**Thrombospondin 1 (THBS1) in Macaca mulatta [F6WIY2]**

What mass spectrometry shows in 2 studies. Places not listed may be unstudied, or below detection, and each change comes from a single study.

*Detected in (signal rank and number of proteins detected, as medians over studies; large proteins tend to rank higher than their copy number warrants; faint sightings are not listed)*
seminal plasma — #78 of 1600 (1 study)

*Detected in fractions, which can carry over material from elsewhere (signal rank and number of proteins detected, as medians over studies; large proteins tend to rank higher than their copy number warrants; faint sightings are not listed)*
amniotic fluid, depleted of abundant proteins — #120 of 1300 (1 study)

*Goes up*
gestation day 135 vs day 85 — albumin-depleted amniotic fluid from pregnant rhesus macaques — 1.6× (n=7)
gestation day 135 vs day 110 — albumin-depleted amniotic fluid from pregnant rhesus macaques — 1.6× (n=7)